Title: DCTN3, Dynactin subunit 3 in Gallus gallus [A0A8V0Y2J9]

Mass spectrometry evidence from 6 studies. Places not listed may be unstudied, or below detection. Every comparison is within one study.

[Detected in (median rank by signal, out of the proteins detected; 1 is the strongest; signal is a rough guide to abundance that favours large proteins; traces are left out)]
- embryonic fibroblasts	#560 of 2300 (1 study)
- brain	#1200 of 6300 (1 study)
- midbrain	#1600 of 5800 (1 study)
- DT40 cells	#1500 of 5100 (2 studies, 900 to 2200)
- liver	#2400 of 5300 (1 study)

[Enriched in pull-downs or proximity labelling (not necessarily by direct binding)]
- anti-GFP pull-down of PCM1-GFP vs IgG control pull-down, in CEP152 knockout cells [pull-downs of centriolar satellites from sucrose gradient fractions of chicken CEP152 knockout DT40 cells expressing PCM1-GFP]: quantified only in anti-GFP PCM1 (n=3)